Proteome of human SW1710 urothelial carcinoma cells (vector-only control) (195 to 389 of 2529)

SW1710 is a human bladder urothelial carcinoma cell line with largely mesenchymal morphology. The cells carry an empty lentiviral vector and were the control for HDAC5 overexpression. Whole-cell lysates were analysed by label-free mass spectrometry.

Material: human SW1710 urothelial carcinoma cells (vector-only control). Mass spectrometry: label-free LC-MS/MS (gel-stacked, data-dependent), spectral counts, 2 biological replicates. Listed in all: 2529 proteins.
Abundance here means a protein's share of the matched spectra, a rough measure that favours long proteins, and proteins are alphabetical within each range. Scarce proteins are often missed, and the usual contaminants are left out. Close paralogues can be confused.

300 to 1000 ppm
{"gene": "ABCE1", "description": "ATP-binding cassette sub-family E member 1"}
{"gene": "ACADM", "description": "Medium-chain specific acyl-CoA dehydrogenase, mitochondrial"}
{"gene": "ACAT1", "description": "Acetyl-CoA acetyltransferase, mitochondrial"}
{"gene": "ACSL3", "description": "Fatty acid CoA ligase Acsl3"}
{"gene": "ACTR3", "description": "Actin-related protein 3"}
{"gene": "ADAR", "description": "Double-stranded RNA-specific adenosine deaminase"}
{"gene": "AGPS", "description": "Alkyldihydroxyacetonephosphate synthase, peroxisomal"}
{"gene": "AHCY", "description": "Adenosylhomocysteinase"}
{"gene": "AIFM1", "description": "Apoptosis-inducing factor 1, mitochondrial"}
{"gene": "AP1B1", "description": "AP-1 complex subunit beta-1"}
{"gene": "AP2A1", "description": "AP-2 complex subunit alpha-1"}
{"gene": "AP2B1", "description": "AP-2 complex subunit beta"}
{"gene": "ARCN1", "description": "Coatomer subunit delta"}
{"gene": "ARPC1B", "description": "Actin-related protein 2/3 complex subunit 1B"}
{"gene": "ATAD3A", "description": "ATPase family AAA domain-containing protein 3A"}
{"gene": "ATL3", "description": "Atlastin-3"}
{"gene": "ATP2A2", "description": "Sarcoplasmic/endoplasmic reticulum calcium ATPase 2"}
{"gene": "ATP6V1B2", "description": "V-type proton ATPase subunit B, brain isoform"}
{"gene": "CAP1", "description": "Adenylyl cyclase-associated protein 1"}
{"gene": "CAPN1", "description": "Calpain-1 catalytic subunit"}
{"gene": "CAPN2", "description": "Calpain-2 catalytic subunit"}
{"gene": "CAPZB", "description": "F-actin-capping protein subunit beta"}
{"gene": "CAVIN1", "description": "Caveolae-associated protein 1"}
{"gene": "CCAR2", "description": "Cell cycle and apoptosis regulator protein 2"}
{"gene": "CCT4", "description": "T-complex protein 1 subunit delta"}
{"gene": "CD109", "description": "CD109 antigen"}
{"gene": "CFL1", "description": "Cofilin-1"}
{"gene": "CHD4", "description": "Chromodomain-helicase-DNA-binding protein 4"}
{"gene": "CNOT1", "description": "CCR4-NOT transcription complex subunit 1"}
{"gene": "COMT", "description": "Catechol O-methyltransferase"}
{"gene": "COPB1", "description": "Coatomer subunit beta"}
{"gene": "COPB2", "description": "Coatomer subunit beta'"}
{"gene": "CPD", "description": "Carboxypeptidase D"}
{"gene": "CRYZ", "description": "Quinone oxidoreductase"}
{"gene": "CS", "description": "Citrate synthase, mitochondrial"}
{"gene": "CSDE1", "description": "Cold shock domain-containing protein E1"}
{"gene": "CTNNA1", "description": "Catenin alpha-1"}
{"gene": "CTSC", "description": "Dipeptidyl peptidase 1"}
{"gene": "CTTN", "description": "Src substrate cortactin"}
{"gene": "DARS1", "description": "Aspartate--tRNA ligase, cytoplasmic"}
{"gene": "DARS2", "description": "Aspartate--tRNA ligase, mitochondrial"}
{"gene": "DCTN1", "description": "Dynactin subunit 1"}
{"gene": "DDOST", "description": "Dolichyl-diphosphooligosaccharide--protein glycosyltransferase 48 kDa subunit"}
{"gene": "DDX17", "description": "Probable ATP-dependent RNA helicase DDX17"}
{"gene": "DDX39B", "description": "Spliceosome RNA helicase DDX39B"}
{"gene": "DDX46", "description": "Probable ATP-dependent RNA helicase DDX46"}
{"gene": "DHX15", "description": "ATP-dependent RNA helicase DHX15"}
{"gene": "DLD", "description": "Dihydrolipoyl dehydrogenase, mitochondrial"}
{"gene": "DNAJC13", "description": "DnaJ homolog subfamily C member 13"}
{"gene": "DNM1L", "description": "Dynamin-1-like protein"}
{"gene": "DPYSL2", "description": "Dihydropyrimidinase-related protein 2"}
{"gene": "DPYSL3", "description": "Dihydropyrimidinase-related protein 3"}
{"gene": "ECPAS", "description": "Proteasome adapter and scaffold protein ECM29"}
{"gene": "EEF1D", "description": "Elongation factor 1-delta"}
{"gene": "EIF2S3", "description": "Eukaryotic translation initiation factor 2 subunit 3"}
{"gene": "EIF4A3", "description": "Eukaryotic initiation factor 4A-III"}
{"gene": "EIF5A", "description": "Eukaryotic translation initiation factor 5A-1"}
{"gene": "ELAVL1", "description": "ELAV-like protein 1"}
{"gene": "EMC1", "description": "ER membrane protein complex subunit 1"}
{"gene": "EPB41L2", "description": "Band 4.1-like protein 2"}
{"gene": "ETFA", "description": "Electron transfer flavoprotein subunit alpha, mitochondrial"}
{"gene": "ETFB", "description": "Electron transfer flavoprotein subunit beta"}
{"gene": "EZR", "description": "Ezrin"}
{"gene": "FAM120A", "description": "Constitutive coactivator of PPAR-gamma-like protein 1"}
{"gene": "FLOT1", "description": "Flotillin-1"}
{"gene": "FSCN1", "description": "Fascin"}
{"gene": "G6PD", "description": "Glucose-6-phosphate 1-dehydrogenase"}
{"gene": "GARS1", "description": "Glycine--tRNA ligase"}
{"gene": "GART", "description": "Trifunctional purine biosynthetic protein adenosine-3"}
{"gene": "GFPT1", "description": "Glutamine--fructose-6-phosphate aminotransferase [isomerizing] 1"}
{"gene": "GLG1", "description": "Golgi apparatus protein 1"}
{"gene": "GLUD1", "description": "Glutamate dehydrogenase 1, mitochondrial"}
{"gene": "GNB1", "description": "Guanine nucleotide-binding protein G(I)/G(S)/G(T) subunit beta-1"}
{"gene": "GPI", "description": "Glucose-6-phosphate isomerase"}
{"gene": "HEATR1", "description": "HEAT repeat-containing protein 1"}
{"gene": "HNRNPF", "description": "Heterogeneous nuclear ribonucleoprotein F"}
{"gene": "HNRNPL", "description": "Heterogeneous nuclear ribonucleoprotein L"}
{"gene": "HNRNPM", "description": "Heterogeneous nuclear ribonucleoprotein M"}
{"gene": "HNRNPR", "description": "Heterogeneous nuclear ribonucleoprotein R"}
{"gene": "HNRNPUL1", "description": "Heterogeneous nuclear ribonucleoprotein U-like protein 1"}
{"gene": "HNRNPUL2", "description": "Heterogeneous nuclear ribonucleoprotein U-like protein 2"}
{"gene": "HSD17B4", "description": "Peroxisomal multifunctional enzyme type 2"}
{"gene": "HSPE1", "description": "10 kDa heat shock protein, mitochondrial"}
{"gene": "HSPH1", "description": "Heat shock protein 105 kDa"}
{"gene": "IARS1", "description": "Isoleucine--tRNA ligase, cytoplasmic"}
{"gene": "IARS2", "description": "Isoleucine--tRNA ligase, mitochondrial"}
{"gene": "IDH2", "description": "Isocitrate dehydrogenase [NADP], mitochondrial"}
{"gene": "IGF2BP2", "description": "Insulin-like growth factor 2 mRNA-binding protein 2"}
{"gene": "IGF2R", "description": "Cation-independent mannose-6-phosphate receptor"}
{"gene": "IMPDH2", "description": "Inosine-5'-monophosphate dehydrogenase 2"}
{"gene": "IPO4", "description": "Importin-4"}
{"gene": "IPO5", "description": "Importin-5"}
{"gene": "IPO7", "description": "Importin-7"}
{"gene": "ITGB1", "description": "Integrin beta-1"}
{"gene": "KARS1", "description": "Lysine--tRNA ligase"}
{"gene": "KRT18", "description": "Keratin, type I cytoskeletal 18"}
{"gene": "KTN1", "description": "Kinectin"}
{"gene": "LAMA5", "description": "Laminin subunit alpha-5"}
{"gene": "LMNB2", "description": "Lamin-B2"}
{"gene": "MAP1B", "description": "Microtubule-associated protein 1B"}
{"gene": "MAP4", "description": "Microtubule-associated protein 4"}
{"gene": "MCCC2", "description": "Methylcrotonoyl-CoA carboxylase beta chain, mitochondrial"}
{"gene": "MCM2", "description": "DNA replication licensing factor MCM2"}
{"gene": "MCM7", "description": "DNA replication licensing factor MCM7"}
{"gene": "ME2", "description": "NAD-dependent malic enzyme, mitochondrial"}
{"gene": "MOGS", "description": "Mannosyl-oligosaccharide glucosidase"}
{"gene": "MRPL15", "description": "Large ribosomal subunit protein uL15m"}
{"gene": "MTHFD1", "description": "C-1-tetrahydrofolate synthase, cytoplasmic"}
{"gene": "MTREX", "description": "Exosome RNA helicase MTR4"}
{"gene": "MYO1B", "description": "Unconventional myosin-Ib"}
{"gene": "NARS1", "description": "Asparagine--tRNA ligase, cytoplasmic"}
{"gene": "NCAPD2", "description": "Condensin complex subunit 1"}
{"gene": "NDUFS1", "description": "NADH-ubiquinone oxidoreductase 75 kDa subunit, mitochondrial"}
{"gene": "NDUFS3", "description": "NADH dehydrogenase [ubiquinone] iron-sulfur protein 3, mitochondrial"}
{"gene": "NOMO2", "description": "BOS complex subunit NOMO2"}
{"gene": "NPC1", "description": "NPC intracellular cholesterol transporter 1"}
{"gene": "NPEPPS", "description": "Puromycin-sensitive aminopeptidase"}
{"gene": "NUP155", "description": "Nuclear pore complex protein Nup155"}
{"gene": "OAT", "description": "Ornithine aminotransferase, mitochondrial"}
{"gene": "OGDH", "description": "2-oxoglutarate dehydrogenase complex component E1"}
{"gene": "P4HA1", "description": "Prolyl 4-hydroxylase subunit alpha-1"}
{"gene": "PA2G4", "description": "Proliferation-associated protein 2G4"}
{"gene": "PAICS", "description": "Bifunctional phosphoribosylaminoimidazole carboxylase/phosphoribosylaminoimidazole succinocarboxamide synthetase"}
{"gene": "PARK7", "description": "Parkinson disease protein 7"}
{"gene": "PARP1", "description": "Poly [ADP-ribose] polymerase 1"}
{"gene": "PDIA6", "description": "Protein disulfide-isomerase A6"}
{"gene": "PGAM1", "description": "Phosphoglycerate mutase 1"}
{"gene": "PHGDH", "description": "D-3-phosphoglycerate dehydrogenase"}
{"gene": "PLOD1", "description": "Procollagen-lysine,2-oxoglutarate 5-dioxygenase 1"}
{"gene": "PLOD2", "description": "Procollagen-lysine,2-oxoglutarate 5-dioxygenase 2"}
{"gene": "PLOD3", "description": "Multifunctional procollagen lysine hydroxylase and glycosyltransferase LH3"}
{"gene": "PLS3", "description": "Plastin-3"}
{"gene": "PNPT1", "description": "Polyribonucleotide nucleotidyltransferase 1, mitochondrial"}
{"gene": "PPIB", "description": "Peptidyl-prolyl cis-trans isomerase B"}
{"gene": "PPP2R1A", "description": "Serine/threonine-protein phosphatase 2A 65 kDa regulatory subunit A alpha isoform"}
{"gene": "PRDX3", "description": "Thioredoxin-dependent peroxide reductase, mitochondrial"}
{"gene": "PRDX6", "description": "Peroxiredoxin-6"}
{"gene": "PRKCSH", "description": "Glucosidase 2 subunit beta"}
{"gene": "PRPF19", "description": "Pre-mRNA-processing factor 19"}
{"gene": "PSAP", "description": "Prosaposin"}
{"gene": "PSMC2", "description": "26S proteasome regulatory subunit 7"}
{"gene": "PSMC3", "description": "26S proteasome regulatory subunit 6A"}
{"gene": "PSMD1", "description": "26S proteasome non-ATPase regulatory subunit 1"}
{"gene": "PSMD11", "description": "26S proteasome non-ATPase regulatory subunit 11"}
{"gene": "PTBP1", "description": "Polypyrimidine tract-binding protein 1"}
{"gene": "PUF60", "description": "Poly(U)-binding-splicing factor PUF60"}
{"gene": "RAB1A", "description": "Ras-related protein Rab-1A"}
{"gene": "RAN", "description": "GTP-binding nuclear protein Ran"}
{"gene": "RBMX", "description": "RNA-binding motif protein, X chromosome"}
{"gene": "RECQL", "description": "ATP-dependent DNA helicase Q1"}
{"gene": "RNF213", "description": "E3 ubiquitin-protein ligase RNF213"}
{"gene": "RNPEP", "description": "Aminopeptidase B"}
{"gene": "RPL18A", "description": "Large ribosomal subunit protein eL20"}
{"gene": "RPL3", "description": "Large ribosomal subunit protein uL3"}
{"gene": "RPL4", "description": "Large ribosomal subunit protein uL4"}
{"gene": "RPL7", "description": "Large ribosomal subunit protein uL30"}
{"gene": "RPLP0", "description": "Large ribosomal subunit protein uL10"}
{"gene": "RPN2", "description": "Dolichyl-diphosphooligosaccharide--protein glycosyltransferase subunit 2"}
{"gene": "RPS2", "description": "Small ribosomal subunit protein uS5"}
{"gene": "RPS27A", "description": "Ubiquitin-ribosomal protein eS31 fusion protein"}
{"gene": "RPSA", "description": "Small ribosomal subunit protein uS2"}
{"gene": "RTN4", "description": "Reticulon-4"}
{"gene": "RUVBL2", "description": "RuvB-like 2"}
{"gene": "SF3A1", "description": "Splicing factor 3A subunit 1"}
{"gene": "SF3A3", "description": "Splicing factor 3A subunit 3"}
{"gene": "SF3B2", "description": "Splicing factor 3B subunit 2"}
{"gene": "SFPQ", "description": "Splicing factor, proline- and glutamine-rich"}
{"gene": "SLC25A13", "description": "Electrogenic aspartate/glutamate antiporter SLC25A13, mitochondrial"}
{"gene": "SLC3A2", "description": "Amino acid transporter heavy chain SLC3A2"}
{"gene": "SOD2", "description": "Superoxide dismutase [Mn], mitochondrial"}
{"gene": "SSRP1", "description": "FACT complex subunit SSRP1"}
{"gene": "STIP1", "description": "Stress-induced-phosphoprotein 1"}
{"gene": "STRAP", "description": "Serine-threonine kinase receptor-associated protein"}
{"gene": "SUN2", "description": "SUN domain-containing protein 2"}
{"gene": "SUPT16H", "description": "FACT complex subunit SPT16"}
{"gene": "TAGLN2", "description": "Transgelin-2"}
{"gene": "TARS1", "description": "Threonine--tRNA ligase 1, cytoplasmic"}
{"gene": "TBL3", "description": "Transducin beta-like protein 3"}
{"gene": "TGM2", "description": "Protein-glutamine gamma-glutamyltransferase 2"}
{"gene": "THBS1", "description": "Thrombospondin-1"}
{"gene": "TJP1", "description": "Tight junction protein 1"}
{"gene": "TNPO1", "description": "Transportin-1"}
{"gene": "TXNDC5", "description": "Thioredoxin domain-containing protein 5"}
{"gene": "U2SURP", "description": "U2 snRNP-associated SURP motif-containing protein"}
{"gene": "UBR4", "description": "E3 ubiquitin-protein ligase UBR4"}
{"gene": "UGDH", "description": "UDP-glucose 6-dehydrogenase"}
{"gene": "UPF1", "description": "Regulator of nonsense transcripts 1"}
{"gene": "UQCRC1", "description": "Cytochrome b-c1 complex subunit 1, mitochondrial"}
{"gene": "UQCRC2", "description": "Cytochrome b-c1 complex subunit 2, mitochondrial"}
{"gene": "VDAC3", "description": "Non-selective voltage-gated ion channel VDAC3"}
{"gene": "XRN2", "description": "5'-3' exoribonuclease 2"}
{"gene": "YARS1", "description": "Tyrosine--tRNA ligase, cytoplasmic"}
{"gene": "YWHAB", "description": "14-3-3 protein beta/alpha"}
{"gene": "YWHAQ", "description": "14-3-3 protein theta"}
{"gene": "YWHAZ", "description": "14-3-3 protein zeta/delta"}